Ciliary microtubule inner protein 4 (Cimip4) in Mus musculus

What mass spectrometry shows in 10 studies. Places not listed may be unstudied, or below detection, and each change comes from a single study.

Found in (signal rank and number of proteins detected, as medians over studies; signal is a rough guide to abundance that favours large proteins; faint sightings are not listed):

testis | rank 730 of 5200 (5 studies, 530 to 1400)
round spermatids | rank 1000 of 6100 (2 studies, 900 to 1200)
sperm | rank 1400 of 4600 (2 studies, 1400 to 1500)
spermatocytes | rank 1900 of 7000 (1 study)

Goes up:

round spermatids vs late diplotene spermatocytes [sorted male germ cells from mouse testis]: 2000× (n=3)

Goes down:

zygotene vs leptotene spermatocytes [sorted male germ cells from mouse testis]: 4.8× (n=3)
early diplotene vs late pachytene spermatocytes [sorted male germ cells from mouse testis]: quantified only in Late pachytene (n=3)
Mov10l1 conditional knockout vs littermate control [testes of adult mice]: 9.3× (n=5)
NHWD870 (4 mg/kg, 3 weeks) vs untreated [testis of six-week-old male C57 mice]: 1.6× (n=3)